**Clostridioides difficile secE, Protein translocase subunit SecE [Q18CE2]**

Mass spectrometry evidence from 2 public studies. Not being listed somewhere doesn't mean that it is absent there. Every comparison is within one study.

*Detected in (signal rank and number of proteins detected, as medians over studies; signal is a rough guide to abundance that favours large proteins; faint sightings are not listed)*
  cultured cells [#410 of 1700 (2 studies, 320 to 500)]
  cultured cells (Clostridioides difficile with Agathobacter rectalis) [#1100 of 1700 (1 study)]

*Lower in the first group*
  co-culture with Agathobacter rectalis vs mono-culture [Clostridioides difficile 630 grown anaerobically in mGAM medium]: 5.7x (n=4)